# MTCH2 Uncharacterized protein, Sus scrofa

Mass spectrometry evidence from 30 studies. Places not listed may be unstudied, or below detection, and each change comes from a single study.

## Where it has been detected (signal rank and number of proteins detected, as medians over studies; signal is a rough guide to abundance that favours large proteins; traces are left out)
sperm | #56 of 1700 (1 study)
sperm | #140 of 1800 (1 study)
heart | #320 of 2400 (1 study)
kidney | #410 of 3300 (1 study)
liver | #490 of 3700 (2 studies, 460 to 530)
right atrium | #580 of 5200 (1 study)
caudate nucleus | #620 of 5100 (1 study)
heart left ventricle | #430 of 2400 (2 studies, 400 to 470)
left atrium | #660 of 5200 (1 study)
right ventricle | #670 of 5000 (1 study)
IPEC-J2 cells | #430 of 2000 (1 study)
IPEC-J2 cells (Sus scrofa with Salmonella enterica) | #430 of 2100 (1 study)
glomerulus | #370 of 1400 (1 study)
anterior pituitary cells | #860 of 6400 (1 study)
cerebral cortex | #770 of 4600 (1 study)
left ventricle | #1100 of 5000 (1 study)
pancreatic ductal organoids | #1400 of 8300 (1 study)
skeletal muscle | #840 of 3000 (1 study)
pancreas | #1400 of 6500 (2 studies, 1000 to 1700)
lung | #1500 of 6100 (1 study)
endometrium | #1400 of 5100 (1 study)
lung | #1400 of 4600 (1 study)
vocal fold | #840 of 1600 (1 study)
oocytes | #890 of 1700 (1 study)
peripheral blood mononuclear cells | #1300 of 2800 (1 study)
granulosa cells | #1600 of 3700 (2 studies, 800 to 2400)
lung lower lobe | #1600 of 3200 (1 study)
fermented sausage (Sus scrofa with Lactococcus lactis) | #1300 of 1900 (1 study)
duodenum | #1700 of 3500 (1 study)
cecum | #1800 of 3500 (1 study)
lung upper lobe | #1600 of 2900 (1 study)
airway leukocytes | #1600 of 2400 (1 study)
jejunum | #2000 of 3500 (1 study)
proximal colon | #2400 of 3500 (1 study)

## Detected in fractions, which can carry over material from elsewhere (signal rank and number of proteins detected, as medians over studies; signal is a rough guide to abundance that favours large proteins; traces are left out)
gastric parietal cells, tubulovesicles | #160 of 2400 (1 study)
gastric parietal cells, stimulation-associated vesicles | #280 of 2400 (1 study)